**Phosphorylation sites in Streptomyces rimosus: late exponential versus early growth-arrest phase**

Mycelium of Streptomyces rimosus grown in an antibiotic-production medium was compared at about 35 h, when growth slows at the end of the exponential phase, and at about 15 h, during a transient growth arrest early in the exponential phase. Phosphopeptides were enriched with titanium dioxide after dimethyl labelling of each time point.

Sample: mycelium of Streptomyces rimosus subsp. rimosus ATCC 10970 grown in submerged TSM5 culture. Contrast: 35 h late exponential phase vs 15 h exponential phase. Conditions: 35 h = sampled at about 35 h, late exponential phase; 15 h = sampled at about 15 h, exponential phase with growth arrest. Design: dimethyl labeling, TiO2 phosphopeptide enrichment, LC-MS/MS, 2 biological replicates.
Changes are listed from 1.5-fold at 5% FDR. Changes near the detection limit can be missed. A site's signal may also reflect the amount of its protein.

Of 113 phosphorylation sites tested, 10 were higher and 9 lower in “35 h” than in “15 h”.

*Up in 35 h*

| id | residue | name | fold change |
| --- | --- | --- | --- |
| gap | T211 | type I glyceraldehyde-3-phosphate dehydrogenase | 6.8x |
| folK | T25 | 2-amino-4-hydroxy-6-hydroxymethyldihydropteridine diphosphokinase | 6x |
| CP048261.1_prot_QST84222.1_6368 | T4 | DUF2795 domain-containing protein | 4.3x |
| CP048261.1_prot_QST80988.1_2604 | S29 | general stress protein | 3.9x |
| CP048261.1_prot_QST80316.1_1813 | S4 | Asp23/Gls24 family envelope stress response protein | 3.4x |
| CP048261.1_prot_QST85919.1_2953 | T13 | peptidase | 3.1x |
| CP048261.1_prot_QST85919.1_2953 | T81 | peptidase | 2.9x |
| CP048261.1_prot_2834 | T490 | sensor histidine kinase | 2.4x |
| CP048261.1_prot_QST83887.1_5960 | T88 | DNA starvation/stationary phase protection protein | 2.3x |
| CP048261.1_prot_QST80082.1_1535 | S2 | glycerol-3-phosphate dehydrogenase/oxidase | 2.2x |

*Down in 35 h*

| gene or accession | site | description | fold change |
| --- | --- | --- | --- |
| CP048261.1_prot_QST82483.1_4343 | S64 | NAD(P)H-dependent oxidoreductase | 27x |
| CP048262.1_prot_QST86653.1_154 | T230 and/or T231 | hypothetical protein | 5.9x |
| CP048261.1_prot_QST82980.1_4916 | T347 | hypothetical protein | 4.5x |
| CP048261.1_prot_QST79344.1_675 | S2 | aminoglycoside phosphotransferase family protein | 3.5x |
| CP048261.1_prot_QST82271.1_4099 | S295 | protein kinase | 2.9x |
| CP048261.1_prot_QST82385.1_4230 | T85 | serine/threonine protein phosphatase | 2.9x |
| CP048261.1_prot_QST81447.1_3146 | T87 | LCP family protein | 2.5x |
| CP048261.1_prot_QST82588.1_4467 | S481 | flavohemoprotein | 2.3x |
| CP048261.1_prot_QST83297.1_5286 | T348 | hypothetical protein | 2.3x |

GAPDH T211 and the folate biosynthesis enzyme FolK T25 rise, while a site on an NAD(P)H-dependent oxidoreductase (S64) falls sharply, along with sites on a protein kinase and a Ser/Thr protein phosphatase.